# mpp1 (55 kDa erythrocyte membrane protein), Danio rerio

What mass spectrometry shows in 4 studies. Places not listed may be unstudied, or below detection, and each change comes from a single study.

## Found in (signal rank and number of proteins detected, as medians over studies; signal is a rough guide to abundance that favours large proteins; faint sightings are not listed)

  atrium: no. 1400 of 5300 (1 study)
  ventricle: no. 1700 of 5000 (1 study)
  larva: no. 1900 of 6000 (1 study)
  larval trunk: no. 2700 of 5700 (1 study)
  PAC2 cells: no. 3900 of 6400 (1 study)

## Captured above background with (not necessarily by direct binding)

  BONCAT (DBCO-agarose click) pull-downs from whole zebrafish larvae; AHA-labeled (4 mM, 48 h) vs unlabeled control: 6.4x (n=3)